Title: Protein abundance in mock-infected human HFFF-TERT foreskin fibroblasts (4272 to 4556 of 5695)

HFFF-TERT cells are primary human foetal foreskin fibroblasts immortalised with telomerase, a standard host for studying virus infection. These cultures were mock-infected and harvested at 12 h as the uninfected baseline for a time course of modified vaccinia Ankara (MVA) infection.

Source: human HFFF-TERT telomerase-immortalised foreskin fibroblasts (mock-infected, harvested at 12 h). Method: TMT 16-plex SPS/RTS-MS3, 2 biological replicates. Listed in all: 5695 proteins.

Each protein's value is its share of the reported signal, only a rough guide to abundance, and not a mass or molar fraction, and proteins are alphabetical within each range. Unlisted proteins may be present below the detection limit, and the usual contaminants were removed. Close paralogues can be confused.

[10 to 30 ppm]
{"gene": "ABCC4", "description": "ATP-binding cassette sub-family C member 4"}
{"gene": "ABLIM3", "description": "Actin-binding LIM protein 3"}
{"gene": "ACTN2", "description": "Alpha-actinin-2"}
{"gene": "ACTR1B", "description": "Beta-centractin"}
{"gene": "ADAM10", "description": "Disintegrin and metalloproteinase domain-containing protein 10"}
{"gene": "AFTPH", "description": "Aftiphilin"}
{"gene": "AKAP10", "description": "A-kinase anchor protein 10, mitochondrial"}
{"gene": "ANAPC2", "description": "Anaphase-promoting complex subunit 2"}
{"gene": "ANKZF1", "description": "tRNA endonuclease ANKZF1"}
{"gene": "ARIH2", "description": "E3 ubiquitin-protein ligase ARIH2"}
{"gene": "ARL6IP1", "description": "ADP-ribosylation factor-like protein 6-interacting protein 1"}
{"gene": "ASAP2", "description": "Arf-GAP with SH3 domain, ANK repeat and PH domain-containing protein 2"}
{"gene": "ASS1", "description": "Argininosuccinate synthase"}
{"gene": "ATG4A", "description": "Cysteine protease ATG4A"}
{"gene": "ATP7A", "description": "Copper-transporting ATPase 1"}
{"gene": "ATR", "description": "Serine/threonine-protein kinase ATR"}
{"gene": "AVEN", "description": "Cell death regulator Aven"}
{"gene": "AXIN1", "description": "Axin-1"}
{"gene": "BDH2", "description": "Dehydrogenase/reductase SDR family member 6"}
{"gene": "BIN1", "description": "Myc box-dependent-interacting protein 1"}
{"gene": "BLOC1S4", "description": "Biogenesis of lysosome-related organelles complex 1 subunit 4"}
{"gene": "BRD8", "description": "Bromodomain-containing protein 8"}
{"gene": "BSDC1", "description": "BSD domain-containing protein 1"}
{"gene": "C2CD5", "description": "C2 domain-containing protein 5"}
{"gene": "C4A", "description": "Complement C4-A"}
{"gene": "CALCOCO1", "description": "Calcium-binding and coiled-coil domain-containing protein 1"}
{"gene": "CAMLG", "description": "Guided entry of tail-anchored proteins factor CAMLG"}
{"gene": "CAPN7", "description": "Calpain-7"}
{"gene": "CCDC102A", "description": "Coiled-coil domain-containing protein 102A"}
{"gene": "CCDC51", "description": "Mitochondrial potassium channel"}
{"gene": "CCDC9", "description": "Coiled-coil domain-containing protein 9"}
{"gene": "CCNB1", "description": "G2/mitotic-specific cyclin-B1"}
{"gene": "CCNK", "description": "Cyclin-K"}
{"gene": "CDC40", "description": "Pre-mRNA-processing factor 17"}
{"gene": "CDC42EP4", "description": "Cdc42 effector protein 4"}
{"gene": "CDYL", "description": "Chromodomain Y-like protein"}
{"gene": "CELF2", "description": "CUGBP Elav-like family member 2"}
{"gene": "CENPE", "description": "Centromere-associated protein E"}
{"gene": "CENPI", "description": "Centromere protein I"}
{"gene": "CEP350", "description": "Centrosome-associated protein 350"}
{"gene": "CEP41", "description": "Centrosomal protein of 41 kDa"}
{"gene": "CHAF1A", "description": "Chromatin assembly factor 1 subunit A"}
{"gene": "CHAF1B", "description": "Chromatin assembly factor 1 subunit B"}
{"gene": "CHCHD1", "description": "Small ribosomal subunit protein mS37"}
{"gene": "CHCHD2P9", "description": "Putative coiled-coil-helix-coiled-coil-helix domain-containing protein CHCHD2P9, mitochondrial"}
{"gene": "CHRAC1", "description": "Chromatin accessibility complex protein 1"}
{"gene": "CIAO2B", "description": "Cytosolic iron-sulfur assembly component 2B"}
{"gene": "CINP", "description": "Cyclin-dependent kinase 2-interacting protein"}
{"gene": "CNOT2", "description": "CCR4-NOT transcription complex subunit 2"}
{"gene": "COA7", "description": "Cytochrome c oxidase assembly factor 7"}
{"gene": "COMMD5", "description": "COMM domain-containing protein 5"}
{"gene": "COMMD6", "description": "COMM domain-containing protein 6"}
{"gene": "CTSZ", "description": "Cathepsin Z"}
{"gene": "CWC22", "description": "Pre-mRNA-splicing factor CWC22 homolog"}
{"gene": "DAPK1", "description": "Death-associated protein kinase 1"}
{"gene": "DCAF7", "description": "DDB1- and CUL4-associated factor 7"}
{"gene": "DNAAF10", "description": "Dynein axonemal assembly factor 10"}
{"gene": "DNAJB6", "description": "DnaJ homolog subfamily B member 6"}
{"gene": "DNAJC1", "description": "DnaJ homolog subfamily C member 1"}
{"gene": "DNAJC19", "description": "Mitochondrial import inner membrane translocase subunit TIM14"}
{"gene": "DPH5", "description": "Diphthine methyl ester synthase"}
{"gene": "DVL2", "description": "Segment polarity protein dishevelled homolog DVL-2"}
{"gene": "DVL3", "description": "Segment polarity protein dishevelled homolog DVL-3"}
{"gene": "DYNC2H1", "description": "Cytoplasmic dynein 2 heavy chain 1"}
{"gene": "DYNLT3", "description": "Dynein light chain Tctex-type 3"}
{"gene": "EAPP", "description": "E2F-associated phosphoprotein"}
{"gene": "EFHD1", "description": "EF-hand domain-containing protein D1"}
{"gene": "EHHADH", "description": "Peroxisomal bifunctional enzyme"}
{"gene": "EIF1AD", "description": "Probable RNA-binding protein EIF1AD"}
{"gene": "ELOVL1", "description": "Very long chain fatty acid elongase 1"}
{"gene": "EMC8", "description": "ER membrane protein complex subunit 8"}
{"gene": "ENPP1", "description": "Ectonucleotide pyrophosphatase/phosphodiesterase family member 1"}
{"gene": "EOGT", "description": "EGF domain-specific O-linked N-acetylglucosamine transferase"}
{"gene": "EP300", "description": "Histone acetyltransferase p300"}
{"gene": "ERCC4", "description": "DNA repair endonuclease XPF"}
{"gene": "ERCC6", "description": "DNA excision repair protein ERCC-6"}
{"gene": "EURL", "description": "Protein EURL homolog"}
{"gene": "EVI5", "description": "Ecotropic viral integration site 5 protein homolog"}
{"gene": "EXOG", "description": "Nuclease EXOG, mitochondrial"}
{"gene": "EXOSC3", "description": "Exosome complex component RRP40"}
{"gene": "FAM111A", "description": "Serine protease FAM111A"}
{"gene": "FAM20B", "description": "Glycosaminoglycan xylosylkinase"}
{"gene": "FAM3A", "description": "Protein FAM3A"}
{"gene": "FAM91A1", "description": "Protein FAM91A1"}
{"gene": "FBXO7", "description": "F-box only protein 7"}
{"gene": "FBXO9", "description": "F-box only protein 9"}
{"gene": "FHIP1B", "description": "FHF complex subunit HOOK-interacting protein 1B"}
{"gene": "FNBP4", "description": "Formin-binding protein 4"}
{"gene": "FRMD4A", "description": "FERM domain-containing protein 4A"}
{"gene": "FTSJ1", "description": "tRNA (cytidine(32)/guanosine(34)-2'-O)-methyltransferase"}
{"gene": "GALNT1", "description": "Polypeptide N-acetylgalactosaminyltransferase 1"}
{"gene": "GATAD2A", "description": "Transcriptional repressor p66-alpha"}
{"gene": "GCSH", "description": "Glycine cleavage system H protein, mitochondrial"}
{"gene": "GET4", "description": "Golgi to ER traffic protein 4 homolog"}
{"gene": "GGPS1", "description": "Geranylgeranyl pyrophosphate synthase"}
{"gene": "GNPTAB", "description": "N-acetylglucosamine-1-phosphotransferase subunits alpha/beta"}
{"gene": "GOLM1", "description": "Golgi membrane protein 1"}
{"gene": "GOLPH3L", "description": "Golgi phosphoprotein 3-like"}
{"gene": "GORAB", "description": "RAB6-interacting golgin"}
{"gene": "GORASP1", "description": "Golgi reassembly-stacking protein 1"}
{"gene": "GOSR1", "description": "Golgi SNAP receptor complex member 1"}
{"gene": "GPALPP1", "description": "GPALPP motifs-containing protein 1"}
{"gene": "GTF2H1", "description": "General transcription factor IIH subunit 1"}
{"gene": "GTSE1", "description": "G2 and S phase-expressed protein 1"}
{"gene": "HAUS4", "description": "HAUS augmin-like complex subunit 4"}
{"gene": "HCCS", "description": "Holocytochrome c-type synthase"}
{"gene": "HDAC6", "description": "Protein deacetylase HDAC6"}
{"gene": "HECW1", "description": "E3 ubiquitin-protein ligase HECW1"}
{"gene": "HEMK2", "description": "Methyltransferase HEMK2"}
{"gene": "HIRA", "description": "Protein HIRA"}
{"gene": "HIRIP3", "description": "HIRA-interacting protein 3"}
{"gene": "HLA-B", "description": "HLA class I histocompatibility antigen, B alpha chain"}
{"gene": "HMCES", "description": "Abasic site processing protein HMCES"}
{"gene": "HSPA1L", "description": "Heat shock 70 kDa protein 1-like"}
{"gene": "HYI", "description": "Putative hydroxypyruvate isomerase"}
{"gene": "IFT20", "description": "Intraflagellar transport protein 20 homolog"}
{"gene": "IMP4", "description": "U3 small nucleolar ribonucleoprotein protein IMP4"}
{"gene": "IMPACT", "description": "Protein IMPACT"}
{"gene": "INTS11", "description": "Integrator complex subunit 11"}
{"gene": "INTS14", "description": "Integrator complex subunit 14"}
{"gene": "IQSEC1", "description": "IQ motif and SEC7 domain-containing protein 1"}
{"gene": "ITPK1", "description": "Inositol-tetrakisphosphate 1-kinase"}
{"gene": "KAT7", "description": "Histone acetyltransferase KAT7"}
{"gene": "KGD4", "description": "Alpha-ketoglutarate dehydrogenase component 4"}
{"gene": "KIF3A", "description": "Kinesin-like protein KIF3A"}
{"gene": "LAMA1", "description": "Laminin subunit alpha-1"}
{"gene": "LARP4", "description": "La-related protein 4"}
{"gene": "LIMCH1", "description": "LIM and calponin homology domains-containing protein 1"}
{"gene": "LIN7C", "description": "Protein lin-7 homolog C"}
{"gene": "LSM5", "description": "U6 snRNA-associated Sm-like protein LSm5"}
{"gene": "LTV1", "description": "Protein LTV1 homolog"}
{"gene": "MACROD1", "description": "ADP-ribose glycohydrolase MACROD1"}
{"gene": "MAD2L1BP", "description": "MAD2L1-binding protein"}
{"gene": "MAP3K4", "description": "Mitogen-activated protein kinase kinase kinase 4"}
{"gene": "MAP4K3", "description": "Mitogen-activated protein kinase kinase kinase kinase 3"}
{"gene": "MAP4K4", "description": "Mitogen-activated protein kinase kinase kinase kinase 4"}
{"gene": "MAPKAP1", "description": "Target of rapamycin complex 2 subunit MAPKAP1"}
{"gene": "MBOAT1", "description": "Membrane-bound glycerophospholipid O-acyltransferase 1"}
{"gene": "MEAF6", "description": "Chromatin modification-related protein MEAF6"}
{"gene": "MED24", "description": "Mediator of RNA polymerase II transcription subunit 24"}
{"gene": "MED27", "description": "Mediator of RNA polymerase II transcription subunit 27"}
{"gene": "MICU2", "description": "Calcium uptake protein 2, mitochondrial"}
{"gene": "MIF4GD", "description": "MIF4G domain-containing protein"}
{"gene": "MIS18BP1", "description": "Mis18-binding protein 1"}
{"gene": "MORF4L1", "description": "Mortality factor 4-like protein 1"}
{"gene": "MPHOSPH8", "description": "M-phase phosphoprotein 8"}
{"gene": "MRPL22", "description": "Large ribosomal subunit protein uL22m"}
{"gene": "MRPL23", "description": "Large ribosomal subunit protein uL23m"}
{"gene": "MRPL30", "description": "Large ribosomal subunit protein uL30m"}
{"gene": "MRPL38", "description": "Large ribosomal subunit protein mL38"}
{"gene": "MRPL40", "description": "Large ribosomal subunit protein mL40"}
{"gene": "MRPS26", "description": "Small ribosomal subunit protein mS26"}
{"gene": "MRPS28", "description": "Small ribosomal subunit protein bS1m"}
{"gene": "MTA3", "description": "Metastasis-associated protein MTA3"}
{"gene": "MTARC2", "description": "Mitochondrial amidoxime reducing component 2"}
{"gene": "NANP", "description": "N-acylneuraminate-9-phosphatase"}
{"gene": "NDUFAF1", "description": "Complex I intermediate-associated protein 30, mitochondrial"}
{"gene": "NDUFAF7", "description": "Protein arginine methyltransferase NDUFAF7, mitochondrial"}
{"gene": "NELFCD", "description": "Negative elongation factor C/D"}
{"gene": "NFIC", "description": "Nuclear factor 1 C-type"}
{"gene": "NFRKB", "description": "Nuclear factor related to kappa-B-binding protein"}
{"gene": "NID1", "description": "Nidogen-1"}
{"gene": "NIPSNAP2", "description": "Protein NipSnap homolog 2"}
{"gene": "NISCH", "description": "Nischarin"}
{"gene": "NLE1", "description": "Notchless protein homolog 1"}
{"gene": "NOB1", "description": "RNA-binding protein NOB1"}
{"gene": "NOL7", "description": "U3 small nucleolar RNA-associated protein NOL7"}
{"gene": "NOP16", "description": "Nucleolar protein 16"}
{"gene": "NSRP1", "description": "Nuclear speckle splicing regulatory protein 1"}
{"gene": "NT5C3B", "description": "7-methylguanosine phosphate-specific 5'-nucleotidase"}
{"gene": "NUDT15", "description": "Nucleotide triphosphate diphosphatase NUDT15"}
{"gene": "NUDT16", "description": "U8 snoRNA-decapping enzyme"}
{"gene": "NUDT2", "description": "Bis(5'-nucleosyl)-tetraphosphatase [asymmetrical]"}
{"gene": "OPHN1", "description": "Oligophrenin-1"}
{"gene": "OSBPL2", "description": "Oxysterol-binding protein-related protein 2"}
{"gene": "OTULIN", "description": "Ubiquitin thioesterase otulin"}
{"gene": "PAAF1", "description": "Proteasomal ATPase-associated factor 1"}
{"gene": "PAXBP1", "description": "PAX3- and PAX7-binding protein 1"}
{"gene": "PCDH18", "description": "Protocadherin-18"}
{"gene": "PDE4DIP", "description": "Myomegalin"}
{"gene": "PEX3", "description": "Peroxisomal biogenesis factor 3"}
{"gene": "PFDN4", "description": "Prefoldin subunit 4"}
{"gene": "PIAS3", "description": "E3 SUMO-protein ligase PIAS3"}
{"gene": "PIGG", "description": "GPI ethanolamine phosphate transferase 2, catalytic subunit"}
{"gene": "PIH1D1", "description": "PIH1 domain-containing protein 1"}
{"gene": "PIK3CB", "description": "Phosphatidylinositol 4,5-bisphosphate 3-kinase catalytic subunit beta isoform"}
{"gene": "PMF1", "description": "Polyamine-modulated factor 1"}
{"gene": "PMS1", "description": "PMS1 protein homolog 1"}
{"gene": "PNPO", "description": "Pyridoxine-5'-phosphate oxidase"}
{"gene": "POGLUT2", "description": "Protein O-glucosyltransferase 2"}
{"gene": "POLR3E", "description": "DNA-directed RNA polymerase III subunit RPC5"}
{"gene": "PPP1R8", "description": "Nuclear inhibitor of protein phosphatase 1"}
{"gene": "PPP2R2B", "description": "Serine/threonine-protein phosphatase 2A 55 kDa regulatory subunit B beta isoform"}
{"gene": "PPP2R5C", "description": "Serine/threonine-protein phosphatase 2A 56 kDa regulatory subunit gamma isoform"}
{"gene": "PQBP1", "description": "Polyglutamine-binding protein 1"}
{"gene": "PSME3IP1", "description": "PSME3-interacting protein"}
{"gene": "PTAR1", "description": "Protein prenyltransferase alpha subunit repeat-containing protein 1"}
{"gene": "PTS", "description": "6-pyruvoyl tetrahydrobiopterin synthase"}
{"gene": "PYCR3", "description": "Pyrroline-5-carboxylate reductase 3"}
{"gene": "R3HDM1", "description": "R3H domain-containing protein 1"}
{"gene": "RAB11FIP1", "description": "Rab11 family-interacting protein 1"}
{"gene": "RAB22A", "description": "Ras-related protein Rab-22A"}
{"gene": "RAB3IL1", "description": "Guanine nucleotide exchange factor for Rab-3A"}
{"gene": "RABAC1", "description": "Prenylated Rab acceptor protein 1"}
{"gene": "RAPGEF1", "description": "Rap guanine nucleotide exchange factor 1"}
{"gene": "RBBP5", "description": "Retinoblastoma-binding protein 5"}
{"gene": "RBM12B", "description": "RNA-binding protein 12B"}
{"gene": "RBM33", "description": "RNA-binding protein 33"}
{"gene": "RBM38", "description": "RNA-binding protein 38"}
{"gene": "RBSN", "description": "Rabenosyn-5"}
{"gene": "RHOT1", "description": "Mitochondrial Rho GTPase 1"}
{"gene": "RHPN2", "description": "Rhophilin-2"}
{"gene": "RIOK1", "description": "Serine/threonine-protein kinase RIO1"}
{"gene": "RIPK2", "description": "Receptor-interacting serine/threonine-protein kinase 2"}
{"gene": "RNF25", "description": "E3 ubiquitin-protein ligase RNF25"}
{"gene": "RTN2", "description": "Reticulon-2"}
{"gene": "S1PR3", "description": "Sphingosine 1-phosphate receptor 3"}
{"gene": "SAMD4A", "description": "Protein Smaug homolog 1"}
{"gene": "SAMD9L", "description": "Sterile alpha motif domain-containing protein 9-like"}
{"gene": "SBF2", "description": "Myotubularin-related protein 13"}
{"gene": "SHROOM3", "description": "Protein Shroom3"}
{"gene": "SLC12A2", "description": "Solute carrier family 12 member 2"}
{"gene": "SLC2A1", "description": "Solute carrier family 2, facilitated glucose transporter member 1"}
{"gene": "SLC33A1", "description": "Acetyl-coenzyme A transporter 1"}
{"gene": "SLC8A1", "description": "Sodium/calcium exchanger 1"}
{"gene": "SMAD3", "description": "Mothers against decapentaplegic homolog 3"}
{"gene": "SMIM12", "description": "Small integral membrane protein 12"}
{"gene": "SMPD1", "description": "Sphingomyelin phosphodiesterase"}
{"gene": "SMURF2", "description": "E3 ubiquitin-protein ligase SMURF2"}
{"gene": "SMYD2", "description": "N-lysine methyltransferase SMYD2"}
{"gene": "SMYD5", "description": "Protein-lysine N-trimethyltransferase SMYD5"}
{"gene": "SNRNP27", "description": "U4/U6.U5 small nuclear ribonucleoprotein 27 kDa protein"}
{"gene": "SP110", "description": "Sp110 nuclear body protein"}
{"gene": "SPAST", "description": "Spastin"}
{"gene": "SPPL2A", "description": "Signal peptide peptidase-like 2A"}
{"gene": "SRR", "description": "Serine racemase"}
{"gene": "STBD1", "description": "Starch-binding domain-containing protein 1"}
{"gene": "STX2", "description": "Syntaxin-2"}
{"gene": "SYNRG", "description": "Synergin gamma"}
{"gene": "TANC1", "description": "Protein TANC1"}
{"gene": "TARBP2", "description": "RISC-loading complex subunit TARBP2"}
{"gene": "TARS3", "description": "Threonine--tRNA ligase 2, cytoplasmic"}
{"gene": "TBX3", "description": "T-box transcription factor TBX3"}
{"gene": "TCF20", "description": "Transcription factor 20"}
{"gene": "TCF25", "description": "Ribosome quality control complex subunit TCF25"}
{"gene": "TDRD3", "description": "Tudor domain-containing protein 3"}
{"gene": "TERF1", "description": "Telomeric repeat-binding factor 1"}
{"gene": "TES", "description": "Testin"}
{"gene": "TEX30", "description": "Testis-expressed protein 30"}
{"gene": "TIMM22", "description": "Mitochondrial import inner membrane translocase subunit Tim22"}
{"gene": "TMEM209", "description": "Transmembrane protein 209"}
{"gene": "TMEM248", "description": "Transmembrane protein 248"}
{"gene": "TMEM70", "description": "Transmembrane protein 70, mitochondrial"}
{"gene": "TNIK", "description": "TRAF2 and NCK-interacting protein kinase"}
{"gene": "TOMM20", "description": "Mitochondrial import receptor subunit TOM20 homolog"}
{"gene": "TRAPPC13", "description": "Trafficking protein particle complex subunit 13"}
{"gene": "TRMT1", "description": "tRNA (guanine(26)-N(2))-dimethyltransferase"}
{"gene": "TSC22D1", "description": "TSC22 domain family protein 1"}
{"gene": "TSPAN6", "description": "Tetraspanin-6"}
{"gene": "TSPYL1", "description": "Testis-specific Y-encoded-like protein 1"}
{"gene": "TSSC4", "description": "U5 small nuclear ribonucleoprotein TSSC4"}
{"gene": "TXNL4B", "description": "Thioredoxin-like protein 4B"}
{"gene": "UBAC2", "description": "Ubiquitin-associated domain-containing protein 2"}
{"gene": "UBE2A", "description": "Ubiquitin-conjugating enzyme E2 A"}
{"gene": "UBIAD1", "description": "UbiA prenyltransferase domain-containing protein 1"}
{"gene": "UBL5", "description": "Ubiquitin-like protein 5"}
{"gene": "UBQLN4", "description": "Ubiquilin-4"}
{"gene": "UVRAG", "description": "UV radiation resistance-associated gene protein"}
{"gene": "VAMP3", "description": "Vesicle-associated membrane protein 3"}
{"gene": "VAMP5", "description": "Vesicle-associated membrane protein 5"}
{"gene": "VPS37C", "description": "Vacuolar protein sorting-associated protein 37C"}
{"gene": "VWA5A", "description": "von Willebrand factor A domain-containing protein 5A"}
{"gene": "WDR33", "description": "pre-mRNA 3' end processing protein WDR33"}
{"gene": "WDR45", "description": "WD repeat domain phosphoinositide-interacting protein 4"}
{"gene": "WWTR1", "description": "WW domain-containing transcription regulator protein 1"}
{"gene": "XPNPEP3", "description": "Xaa-Pro aminopeptidase 3"}
{"gene": "YARS2", "description": "Tyrosine--tRNA ligase, mitochondrial"}
{"gene": "YEATS4", "description": "YEATS domain-containing protein 4"}
{"gene": "YIPF3", "description": "Protein YIPF3"}
{"gene": "ZCCHC24", "description": "Zinc finger CCHC domain-containing protein 24"}
{"gene": "ZEB1", "description": "Zinc finger E-box-binding homeobox 1"}
{"gene": "ZMAT2", "description": "Zinc finger matrin-type protein 2"}
{"gene": "ZMYM3", "description": "Zinc finger MYM-type protein 3"}
{"gene": "ZNF512B", "description": "Zinc finger protein 512B"}
{"gene": "ZNF618", "description": "Zinc finger protein 618"}